Schizosaccharomyces pombe mug143 Meiotically up-regulated gene 143 protein

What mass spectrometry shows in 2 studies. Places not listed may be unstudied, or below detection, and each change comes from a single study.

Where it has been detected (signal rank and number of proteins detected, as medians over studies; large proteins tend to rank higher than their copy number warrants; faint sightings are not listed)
cultured cells — no. 1500 of 2300 (1 study)

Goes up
phosphate-free medium for 4 h vs before starvation, in Schizosaccharomyces pombe whole-cell lysates: 2.2x
phosphate-free medium for 8 h vs before starvation, in Schizosaccharomyces pombe whole-cell lysates: 5.1x
phosphate-free medium for 12 h vs before starvation, in Schizosaccharomyces pombe whole-cell lysates: 6.4x
phosphate-free medium for 24 h vs before starvation, in Schizosaccharomyces pombe whole-cell lysates: 8x